Title: PA1576 (Probable 3-hydroxyisobutyrate dehydrogenase), Pseudomonas aeruginosa [Q9I3E1]

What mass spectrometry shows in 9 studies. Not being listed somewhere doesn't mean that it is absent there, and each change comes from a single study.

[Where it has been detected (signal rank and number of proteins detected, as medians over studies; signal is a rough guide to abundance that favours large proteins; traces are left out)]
- cultured cells; no. 1100 of 2800 (7 studies, 810 to 1500)
- cultured cells (Pseudomonas aeruginosa with Pseudomonas phage phiKZ); no. 1600 of 2700 (1 study)
- cultured cells (Pseudomonas aeruginosa with Pseudomonas phage WCHPA-P1); no. 1800 of 3400 (1 study)